**fpr-I, ferredoxin--NADP(+) reductase in Pseudomonas putida [Q88MD5]**

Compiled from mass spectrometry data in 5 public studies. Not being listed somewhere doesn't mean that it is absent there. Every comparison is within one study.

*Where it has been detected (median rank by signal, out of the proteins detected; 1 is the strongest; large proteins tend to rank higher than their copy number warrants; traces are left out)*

- cultured cells; rank 290 of 2600 (5 studies, 150 to 590)

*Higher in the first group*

- Pseudomonas putida KT2440 cells in early exponential growth | 30 mM NaF vs no NaF in PP_3125 deletion | 2.5-fold (n=3)
- Pseudomonas putida KT2440 cells in early exponential growth | 0.2 mM NaF vs no NaF in crcB deletion | 2.2-fold (n=3)

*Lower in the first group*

- Pseudomonas putida KT2440 CRISPRi strains engineered for isoprenol production | CRISPRi PP_0813+PP_0814+PP_0815 vs control strain | 1.7-fold (n=3)
- Pseudomonas putida KT2440 CRISPRi strains engineered for isoprenol production | CRISPRi PP_0814+PP_0815+PP_1506 vs control strain | 1.9-fold (n=3)